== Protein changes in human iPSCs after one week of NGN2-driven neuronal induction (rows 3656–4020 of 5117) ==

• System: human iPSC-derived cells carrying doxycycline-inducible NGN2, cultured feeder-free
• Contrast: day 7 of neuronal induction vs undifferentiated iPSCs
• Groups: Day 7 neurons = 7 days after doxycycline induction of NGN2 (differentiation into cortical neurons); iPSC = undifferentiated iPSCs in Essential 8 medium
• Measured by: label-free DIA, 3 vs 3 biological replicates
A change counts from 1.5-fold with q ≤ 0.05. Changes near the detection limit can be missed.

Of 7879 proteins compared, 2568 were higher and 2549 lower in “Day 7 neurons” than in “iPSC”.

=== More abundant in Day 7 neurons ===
Symbol,Protein,Factor
OXCT1,"Succinyl-CoA:3-ketoacid coenzyme A transferase 1, mitochondrial",2.1-fold
ARHGAP39,Rho GTPase-activating protein 39,2.1-fold
CAMK2D,Calcium/calmodulin-dependent protein kinase type II subunit delta,2.1-fold
ACOT9,"Acyl-coenzyme A thioesterase 9, mitochondrial",2.1-fold
CPT2,"Carnitine O-palmitoyltransferase 2, mitochondrial",2.1-fold
RRAGB,Ras-related GTP-binding protein B,2.1-fold
TMEM222,Transmembrane protein 222,2.1-fold
CAMLG,Guided entry of tail-anchored proteins factor CAMLG,2.1-fold
PLSCR3,Phospholipid scramblase 3,2.1-fold
GPRASP2,G-protein coupled receptor-associated sorting protein 2,2.1-fold
RMND1,Required for meiotic nuclear division protein 1 homolog,2.1-fold
ABCC10,ATP-binding cassette sub-family C member 10,2.1-fold
WASHC4,WASH complex subunit 4,2.1-fold
SIK2,Serine/threonine-protein kinase SIK2,2.1-fold
FCSK,L-fucose kinase,2.1-fold
VDAC3,Non-selective voltage-gated ion channel VDAC3,2.1-fold
KRAS,GTPase KRas,2.1-fold
AGO3,Protein argonaute-3,2.1-fold
CBR4,3-oxoacyl-[acyl-carrier-protein] reductase,2.1-fold
PGBD5,PiggyBac transposable element-derived protein 5,2.1-fold
AUH,"Methylglutaconyl-CoA hydratase, mitochondrial",2.1-fold
PWWP3A,PWWP domain-containing DNA repair factor 3A,2.1-fold
HARS2,"Histidine--tRNA ligase, mitochondrial",2.1-fold
DLST,"Dihydrolipoyllysine-residue succinyltransferase component of 2-oxoglutarate dehydrogenase complex, mitochondrial",2.1-fold
MTPN,Myotrophin,2.1-fold
WDR91,WD repeat-containing protein 91,2.1-fold
FBXO3,F-box only protein 3,2.1-fold
KBTBD2,Kelch repeat and BTB domain-containing protein 2,2.1-fold
MINK1,Misshapen-like kinase 1,2.1-fold
DGKD,Diacylglycerol kinase delta,2.1-fold
DSTN,Destrin,2.1-fold
RASA3,Ras GTPase-activating protein 3,2.1-fold
PXMP4,Peroxisomal membrane protein 4,2.1-fold
WDR45,WD repeat domain phosphoinositide-interacting protein 4,2.1-fold
CPS1,"Carbamoyl-phosphate synthase [ammonia], mitochondrial",2.1-fold
SLC9A6,Sodium/hydrogen exchanger 6,2.1-fold
KLF3,Krueppel-like factor 3,2.1-fold
DPF1,Zinc finger protein neuro-d4,2.1-fold
HIBADH,"3-hydroxyisobutyrate dehydrogenase, mitochondrial",2.1-fold
MGRN1,E3 ubiquitin-protein ligase MGRN1,2.1-fold
PCYOX1,Prenylcysteine oxidase 1,2.1-fold
VHL,von Hippel-Lindau disease tumor suppressor,2.1-fold
PDHX,"Pyruvate dehydrogenase protein X component, mitochondrial",2.1-fold
TRAPPC1,Trafficking protein particle complex subunit 1,2.1-fold
POMT2,Protein O-mannosyl-transferase 2,2-fold
ZER1,Protein zer-1 homolog,2-fold
TOM1,Target of Myb1 membrane trafficking protein,2-fold
NDUFB8,"NADH dehydrogenase [ubiquinone] 1 beta subcomplex subunit 8, mitochondrial",2-fold
RO60,RNA-binding protein RO60,2-fold
ACAA2,"3-ketoacyl-CoA thiolase, mitochondrial",2-fold
AGPAT2,1-acyl-sn-glycerol-3-phosphate acyltransferase beta,2-fold
NAGA,Alpha-N-acetylgalactosaminidase,2-fold
PRUNE2,Protein prune homolog 2,2-fold
SKIC3,Superkiller complex protein 3,2-fold
RALB,Ras-related protein Ral-B,2-fold
LRSAM1,E3 ubiquitin-protein ligase LRSAM1,2-fold
TANK,TRAF family member-associated NF-kappa-B activator,2-fold
UBA6,Ubiquitin-like modifier-activating enzyme 6,2-fold
ACOX3,Peroxisomal acyl-coenzyme A oxidase 3,2-fold
AP2A2,AP-2 complex subunit alpha-2,2-fold
SBDS,Ribosome maturation protein SBDS,2-fold
VPS39,Vam6/Vps39-like protein,2-fold
DPY19L1,Protein C-mannosyl-transferase DPY19L1,2-fold
NDUFA7,NADH dehydrogenase [ubiquinone] 1 alpha subcomplex subunit 7,2-fold
CYTH2,Cytohesin-2,2-fold
ZSWIM8,Zinc finger SWIM domain-containing protein 8,2-fold
FDX2,"Ferredoxin-2, mitochondrial",2-fold
ABRAXAS2,BRISC complex subunit Abraxas 2,2-fold
GNA13,Guanine nucleotide-binding protein subunit alpha-13,2-fold
SUGP2,SURP and G-patch domain-containing protein 2,2-fold
NPTN,Neuroplastin,2-fold
PTPN1,Tyrosine-protein phosphatase non-receptor type 1,2-fold
TMEM256,Transmembrane protein 256,2-fold
CDH2,Cadherin-2,2-fold
PON2,Serum paraoxonase/arylesterase 2,2-fold
SENP7,Sentrin-specific protease 7,2-fold
DEF8,Differentially expressed in FDCP 8 homolog,2-fold
CHST11,Carbohydrate sulfotransferase 11,2-fold
RRAGD,Ras-related GTP-binding protein D,2-fold
CCDC28B,Coiled-coil domain-containing protein 28B,2-fold
CTSZ,Cathepsin Z,2-fold
STX2,Syntaxin-2,2-fold
WBP2,WW domain-binding protein 2,2-fold
SSH2,Protein phosphatase Slingshot homolog 2,2-fold
FBXO2,F-box only protein 2,2-fold
SLC7A11,Cystine/glutamate transporter,2-fold
POGLUT1,Protein O-glucosyltransferase 1,2-fold
C6orf89,Bombesin receptor-activated protein C6orf89,2-fold
EXOC5,Exocyst complex component 5,2-fold
ABCB10,"ATP-binding cassette sub-family B member 10, mitochondrial",2-fold
PPCS,Phosphopantothenate--cysteine ligase,2-fold
FIGN,Fidgetin,2-fold
WASHC5,WASH complex subunit 5,2-fold
NDUFB7,NADH dehydrogenase [ubiquinone] 1 beta subcomplex subunit 7,2-fold
ATP6V1C1,V-type proton ATPase subunit C 1,2-fold
ABCA1,Phospholipid-transporting ATPase ABCA1,2-fold
PGLS,6-phosphogluconolactonase,2-fold
ATRN,Attractin,2-fold
VIPAS39,Spermatogenesis-defective protein 39 homolog,2-fold
HERC1,Probable E3 ubiquitin-protein ligase HERC1,2-fold
CLASP1,CLIP-associating protein 1,2-fold
PRDX1,Peroxiredoxin-1,2-fold
TERF2,Telomeric repeat-binding factor 2,2-fold
CMAS,N-acylneuraminate cytidylyltransferase,2-fold
BAD,Bcl2-associated agonist of cell death,2-fold
BLTP1,Bridge-like lipid transfer protein family member 1,2-fold
PITRM1,"Presequence protease, mitochondrial",2-fold
RAB1A,Ras-related protein Rab-1A,2-fold
BLOC1S2,Biogenesis of lysosome-related organelles complex 1 subunit 2,2-fold
CRISPLD1,Cysteine-rich secretory protein LCCL domain-containing 1,2-fold
UCKL1,Uridine-cytidine kinase-like 1,2-fold
NDUFC2,NADH dehydrogenase [ubiquinone] 1 subunit C2,2-fold
CD81,CD81 antigen,2-fold
HNRNPH2,Heterogeneous nuclear ribonucleoprotein H2,2-fold
ATP5F1C,"ATP synthase F(1) complex subunit gamma, mitochondrial",2-fold
NDUFS5,NADH dehydrogenase [ubiquinone] iron-sulfur protein 5,2-fold
ATP5PB,"ATP synthase peripheral stalk subunit b, mitochondrial",2-fold
VEZT,Vezatin,2-fold
MMUT,"Methylmalonyl-CoA mutase, mitochondrial",2-fold
SLC23A2,Solute carrier family 23 member 2,2-fold
DOCK5,Dedicator of cytokinesis protein 5,2-fold
VPS26C,Vacuolar protein sorting-associated protein 26C,2-fold
TSPAN13,Tetraspanin-13,2-fold
XPNPEP1,Xaa-Pro aminopeptidase 1,2-fold
ARHGAP10,Rho GTPase-activating protein 10,2-fold
ME1,NADP-dependent malic enzyme,2-fold
MSI2,RNA-binding protein Musashi homolog 2,2-fold
RETREG3,Reticulophagy regulator 3,2-fold
CSNK1E,Casein kinase I isoform epsilon,2-fold
UBE3C,Ubiquitin-protein ligase E3C,2-fold
VPS33B,Vacuolar protein sorting-associated protein 33B,2-fold
UFM1,Ubiquitin-fold modifier 1,2-fold
ADCK1,AarF domain-containing protein kinase 1,2-fold
CORO1C,Coronin-1C,2-fold
ZNF629,Zinc finger protein 629,2-fold
DLG5,Disks large homolog 5,2-fold
PGBD1,PiggyBac transposable element-derived protein 1,2-fold
NDUFC1,"NADH dehydrogenase [ubiquinone] 1 subunit C1, mitochondrial",2-fold
DVL3,Segment polarity protein dishevelled homolog DVL-3,2-fold
ATPAF2,ATP synthase mitochondrial F1 complex assembly factor 2,2-fold
FAM110B,Protein FAM110B,2-fold
PTPA,Serine/threonine-protein phosphatase 2A activator,2-fold
RAB40C,Ras-related protein Rab-40C,2-fold
MTNAP1,Mitochondrial nucleoid-associated protein 1,2-fold
ZNF689,Zinc finger protein 689,2-fold
ZNF627,Zinc finger protein 627,2-fold
VPS53,Vacuolar protein sorting-associated protein 53 homolog,2-fold
EHD3,EH domain-containing protein 3,1.9-fold
BCAR3,Breast cancer anti-estrogen resistance protein 3,1.9-fold
TBK1,Serine/threonine-protein kinase TBK1,1.9-fold
RPP21,Ribonuclease P protein subunit p21,1.9-fold
LYPLA2,Acyl-protein thioesterase 2,1.9-fold
ATP5PO,"ATP synthase peripheral stalk subunit OSCP, mitochondrial",1.9-fold
UBXN2B,UBX domain-containing protein 2B,1.9-fold
TMEM11,"Transmembrane protein 11, mitochondrial",1.9-fold
TKFC,Triokinase/FMN cyclase,1.9-fold
IARS2,"Isoleucine--tRNA ligase, mitochondrial",1.9-fold
USE1,Vesicle transport protein USE1,1.9-fold
MAP2K2,Dual specificity mitogen-activated protein kinase kinase 2,1.9-fold
WHR1,Winged helix repair factor 1,1.9-fold
RND2,Rho-related GTP-binding protein RhoN,1.9-fold
LACTB,"Serine beta-lactamase-like protein LACTB, mitochondrial",1.9-fold
CYB5R3,NADH-cytochrome b5 reductase 3,1.9-fold
MARCKSL1,MARCKS-related protein,1.9-fold
EIF2B5,Translation initiation factor eIF2B subunit epsilon,1.9-fold
PRCP,Lysosomal Pro-X carboxypeptidase,1.9-fold
PRKAA2,5'-AMP-activated protein kinase catalytic subunit alpha-2,1.9-fold
RABEP2,Rab GTPase-binding effector protein 2,1.9-fold
ZNF664,Zinc finger protein 664,1.9-fold
FARP2,"FERM, ARHGEF and pleckstrin domain-containing protein 2",1.9-fold
NDUFS8,"NADH dehydrogenase [ubiquinone] iron-sulfur protein 8, mitochondrial",1.9-fold
RASSF2,Ras association domain-containing protein 2,1.9-fold
BCHE,Cholinesterase,1.9-fold
BCKDHB,"2-oxoisovalerate dehydrogenase subunit beta, mitochondrial",1.9-fold
PPOX,Protoporphyrinogen oxidase,1.9-fold
TSC22D2,TSC22 domain family protein 2,1.9-fold
PFKFB4,"6-phosphofructo-2-kinase/fructose-2,6-bisphosphatase 4",1.9-fold
ATG7,Ubiquitin-like modifier-activating enzyme ATG7,1.9-fold
VPS35L,VPS35 endosomal protein-sorting factor-like,1.9-fold
FBXO9,F-box only protein 9,1.9-fold
DCAF7,DDB1- and CUL4-associated factor 7,1.9-fold
NRAS,GTPase NRas,1.9-fold

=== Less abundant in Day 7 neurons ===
Symbol,Protein,Factor
CPNE8,Copine-8,1.9-fold
TPR,Nucleoprotein TPR,1.9-fold
CREG1,Protein CREG1,1.9-fold
NHP2,H/ACA ribonucleoprotein complex subunit 2,1.9-fold
BBX,HMG box transcription factor BBX,1.9-fold
ANKZF1,tRNA endonuclease ANKZF1,1.9-fold
MAGED2,Melanoma-associated antigen D2,1.9-fold
RPL6,Large ribosomal subunit protein eL6,1.9-fold
PPHLN1,Periphilin-1,1.9-fold
TRIM33,E3 ubiquitin-protein ligase TRIM33,1.9-fold
KRR1,KRR1 small subunit processome component homolog,1.9-fold
LRIF1,Ligand-dependent nuclear receptor-interacting factor 1,1.9-fold
SUV39H2,Histone-lysine N-methyltransferase SUV39H2,1.9-fold
PATZ1,"POZ-, AT hook-, and zinc finger-containing protein 1",1.9-fold
PPP4R2,Serine/threonine-protein phosphatase 4 regulatory subunit 2,1.9-fold
WDR4,tRNA (guanine-N(7)-)-methyltransferase non-catalytic subunit WDR4,1.9-fold
PGGHG,Protein-glucosylgalactosylhydroxylysine glucosidase,1.9-fold
ZSCAN21,Zinc finger and SCAN domain-containing protein 21,1.9-fold
SORT1,Sortilin,1.9-fold
CLK2,Dual specificity protein kinase CLK2,1.9-fold
UNC45A,Protein unc-45 homolog A,1.9-fold
GPT2,Alanine aminotransferase 2,1.9-fold
BCL7C,B-cell CLL/lymphoma 7 protein family member C,1.9-fold
PTPN2,Tyrosine-protein phosphatase non-receptor type 2,1.9-fold
MRM1,"rRNA methyltransferase 1, mitochondrial",1.9-fold
EXOSC3,Exosome complex component RRP40,1.9-fold
MTMR10,Myotubularin-related protein 10,1.9-fold
UBE3D,E3 ubiquitin-protein ligase E3D,1.9-fold
GPN1,GPN-loop GTPase 1,1.9-fold
RPL18,Large ribosomal subunit protein eL18,1.9-fold
CEP85,Centrosomal protein of 85 kDa,1.9-fold
PCF11,Pre-mRNA cleavage complex 2 protein Pcf11,1.9-fold
CWC15,Spliceosome-associated protein CWC15 homolog,1.9-fold
ZNF516,Zinc finger protein 516,1.9-fold
SRRM2,Serine/arginine repetitive matrix protein 2,1.9-fold
LEO1,RNA polymerase-associated protein LEO1,1.9-fold
RPS20,Small ribosomal subunit protein uS10,1.9-fold
RPL34,Large ribosomal subunit protein eL34,1.9-fold
RPL15,Large ribosomal subunit protein eL15,1.9-fold
BRD7,Bromodomain-containing protein 7,1.9-fold
ZGPAT,Zinc finger CCCH-type with G patch domain-containing protein,1.9-fold
ITPR2,"Inositol 1,4,5-trisphosphate-gated calcium channel ITPR2",1.9-fold
CHERP,Calcium homeostasis endoplasmic reticulum protein,1.9-fold
RIOK1,Serine/threonine-protein kinase RIO1,1.9-fold
IKBKB,Inhibitor of nuclear factor kappa-B kinase subunit beta,1.9-fold
NRDC,Nardilysin,1.9-fold
PABPC1,Polyadenylate-binding protein 1,1.9-fold
PRPF3,U4/U6 small nuclear ribonucleoprotein Prp3,1.9-fold
XPO4,Exportin-4,1.9-fold
THOC1,THO complex subunit 1,1.9-fold
XPO5,Exportin-5,1.9-fold
BRD9,Bromodomain-containing protein 9,1.9-fold
ITSN2,Intersectin-2,1.9-fold
FCHO2,F-BAR domain only protein 2,1.9-fold
ZBTB40,Zinc finger and BTB domain-containing protein 40,1.9-fold
RPUSD2,Pseudouridylate synthase RPUSD2,1.9-fold
FUS,RNA-binding protein FUS,1.9-fold
TRIM65,E3 ubiquitin-protein ligase TRIM65,1.9-fold
HPS3,BLOC-2 complex member HPS3,1.9-fold
CNBP,CCHC-type zinc finger nucleic acid binding protein,1.9-fold
RPS18,Small ribosomal subunit protein uS13,1.9-fold
SELENBP1,Methanethiol oxidase,1.9-fold
CSTF1,Cleavage stimulation factor subunit 1,1.9-fold
GTF2H2C,General transcription factor IIH subunit 2-like protein,1.9-fold
RPL26,Large ribosomal subunit protein uL24,1.9-fold
SNX33,Sorting nexin-33,1.9-fold
ANAPC10,Anaphase-promoting complex subunit 10,1.9-fold
RIC8B,Chaperone Ric-8B,1.9-fold
ELAC2,Zinc phosphodiesterase ELAC protein 2,1.9-fold
SNRNP70,U1 small nuclear ribonucleoprotein 70 kDa,1.9-fold
TRIR,Telomerase RNA component interacting RNase,1.9-fold
TMBIM6,Bax inhibitor 1,1.9-fold
L3MBTL3,Lethal(3)malignant brain tumor-like protein 3,1.9-fold
CCDC6,Coiled-coil domain-containing protein 6,1.9-fold
PLCD1,"1-phosphatidylinositol 4,5-bisphosphate phosphodiesterase delta-1",1.9-fold
PPP1R10,Serine/threonine-protein phosphatase 1 regulatory subunit 10,1.9-fold
RGPD8,RANBP2-like and GRIP domain-containing protein 8,1.9-fold
KATNBL1,KATNB1-like protein 1,1.9-fold
EPB41L4B,Band 4.1-like protein 4B,1.9-fold
ISY1,Pre-mRNA-splicing factor ISY1 homolog,1.9-fold
PCNX3,Pecanex-like protein 3,1.9-fold
RPS9,Small ribosomal subunit protein uS4,1.9-fold
DHX34,Probable ATP-dependent RNA helicase DHX34,1.9-fold
FBXO30,F-box only protein 30,1.9-fold
MTHFD1L,"Monofunctional C1-tetrahydrofolate synthase, mitochondrial",1.9-fold
BICD2,Protein bicaudal D homolog 2,1.9-fold
RANBP1,Ran-specific GTPase-activating protein,1.9-fold
STARD7,"StAR-related lipid transfer protein 7, mitochondrial",1.9-fold
C9orf78,Splicing factor C9orf78,1.9-fold
ZNF131,Zinc finger protein 131,1.9-fold
RBM6,RNA-binding protein 6,1.9-fold
SF3B1,Splicing factor 3B subunit 1,1.9-fold
LDHA,L-lactate dehydrogenase A chain,1.9-fold
HS2ST1,Heparan sulfate 2-O-sulfotransferase 1,1.9-fold
SNRNP40,U5 small nuclear ribonucleoprotein 40 kDa protein,1.9-fold
SCO1,"Protein SCO1 homolog, mitochondrial",1.9-fold
STEAP3,Metalloreductase STEAP3,1.9-fold
TADA3,Transcriptional adapter 3,1.9-fold
DPF2,Zinc finger protein ubi-d4,1.9-fold
PDSS2,All trans-polyprenyl-diphosphate synthase PDSS2,1.9-fold
PUS1,Pseudouridylate synthase 1 homolog,1.9-fold
RPS23,Small ribosomal subunit protein uS12,1.9-fold
KAT7,Histone acetyltransferase KAT7,1.9-fold
GNG5,Guanine nucleotide-binding protein G(I)/G(S)/G(O) subunit gamma-5,1.9-fold
PALD1,Paladin,1.9-fold
HAUS5,HAUS augmin-like complex subunit 5,1.9-fold
IK,Protein Red,1.9-fold
ALYREF,THO complex subunit 4,1.9-fold
RCC1L,RCC1-like G exchanging factor-like protein,1.8-fold
SNX27,Sorting nexin-27,1.8-fold
MELK,Maternal embryonic leucine zipper kinase,1.8-fold
SMC3,Structural maintenance of chromosomes protein 3,1.8-fold
RPL35,Large ribosomal subunit protein uL29,1.8-fold
CSTF2T,Cleavage stimulation factor subunit 2 tau variant,1.8-fold
DDX41,Probable ATP-dependent RNA helicase DDX41,1.8-fold
UPP1,Uridine phosphorylase 1,1.8-fold
FGD6,"FYVE, RhoGEF and PH domain-containing protein 6",1.8-fold
GMPS,GMP synthase [glutamine-hydrolyzing],1.8-fold
MYSM1,Deubiquitinase MYSM1,1.8-fold
RSRC2,Arginine/serine-rich coiled-coil protein 2,1.8-fold
CNNM3,Metal transporter CNNM3,1.8-fold
ARHGAP26,Rho GTPase-activating protein 26,1.8-fold
MAGI1,"Membrane-associated guanylate kinase, WW and PDZ domain-containing protein 1",1.8-fold
LARP4B,La-related protein 4B,1.8-fold
GTF2I,General transcription factor II-I,1.8-fold
ABCF2,ATP-binding cassette sub-family F member 2,1.8-fold
NTMT1,N-terminal Xaa-Pro-Lys N-methyltransferase 1,1.8-fold
NUP43,Nucleoporin Nup43,1.8-fold
UXS1,UDP-glucuronic acid decarboxylase 1,1.8-fold
WDR45B,WD repeat domain phosphoinositide-interacting protein 3,1.8-fold
RPS4X,"Small ribosomal subunit protein eS4, X isoform",1.8-fold
RPL27,Large ribosomal subunit protein eL27,1.8-fold
CYP51A1,Lanosterol 14-alpha demethylase,1.8-fold
FAM32A,Protein FAM32A,1.8-fold
POLR3B,DNA-directed RNA polymerase III subunit RPC2,1.8-fold
CECR2,Chromatin remodeling regulator CECR2,1.8-fold
ITPKB,Inositol-trisphosphate 3-kinase B,1.8-fold
UPF3B,Regulator of nonsense transcripts 3B,1.8-fold
SMARCA1,SWI/SNF-related matrix-associated actin-dependent regulator of chromatin subfamily A member 1,1.8-fold
AP3B1,AP-3 complex subunit beta-1,1.8-fold
PHF20,PHD finger protein 20,1.8-fold
ATG2A,Autophagy-related protein 2 homolog A,1.8-fold
MSMO1,Methylsterol monooxygenase 1,1.8-fold
QRICH1,Transcriptional regulator QRICH1,1.8-fold
TMEM214,Transmembrane protein 214,1.8-fold
SRSF9,Serine/arginine-rich splicing factor 9,1.8-fold
SNRPA,U1 small nuclear ribonucleoprotein A,1.8-fold
RPL36,Large ribosomal subunit protein eL36,1.8-fold
EIF4H,Eukaryotic translation initiation factor 4H,1.8-fold
ABCF1,ATP-binding cassette sub-family F member 1,1.8-fold
RPL32,Large ribosomal subunit protein eL32,1.8-fold
KCT2,Keratinocyte-associated transmembrane protein 2,1.8-fold
SNRPD1,Small nuclear ribonucleoprotein Sm D1,1.8-fold
DDX24,ATP-dependent RNA helicase DDX24,1.8-fold
NAA25,"N-alpha-acetyltransferase 25, NatB auxiliary subunit",1.8-fold
EEF1B2,Elongation factor 1-beta,1.8-fold
APIP,Methylthioribulose-1-phosphate dehydratase,1.8-fold
NSMCE2,E3 SUMO-protein ligase NSE2,1.8-fold
MCRS1,Microspherule protein 1,1.8-fold
LARP1,La-related protein 1,1.8-fold
USP16,Ubiquitin carboxyl-terminal hydrolase 16,1.8-fold
ORC5,Origin recognition complex subunit 5,1.8-fold
ENSA,Alpha-endosulfine,1.8-fold
TTI2,TELO2-interacting protein 2,1.8-fold
STRBP,Spermatid perinuclear RNA-binding protein,1.8-fold
LARP7,La-related protein 7,1.8-fold
MRGBP,MRG/MORF4L-binding protein,1.8-fold
NAB1,NGFI-A-binding protein 1,1.8-fold
CRCP,DNA-directed RNA polymerase III subunit RPC9,1.8-fold
U2SURP,U2 snRNP-associated SURP motif-containing protein,1.8-fold
REXO4,RNA exonuclease 4,1.8-fold
PARN,Poly(A)-specific ribonuclease PARN,1.8-fold
CDK8,Cyclin-dependent kinase 8,1.8-fold
KCTD15,BTB/POZ domain-containing protein KCTD15,1.8-fold
DHX8,ATP-dependent RNA helicase DHX8,1.8-fold
CYP20A1,Cytochrome P450 20A1,1.8-fold
TAF10,Transcription initiation factor TFIID subunit 10,1.8-fold
POFUT1,GDP-fucose protein O-fucosyltransferase 1,1.8-fold
AAMDC,Mth938 domain-containing protein,1.8-fold
URI1,Unconventional prefoldin RPB5 interactor 1,1.8-fold
LRBA,Lipopolysaccharide-responsive and beige-like anchor protein,1.8-fold
B4GALT5,"Beta-1,4-galactosyltransferase 5",1.8-fold
OCIAD2,OCIA domain-containing protein 2,1.8-fold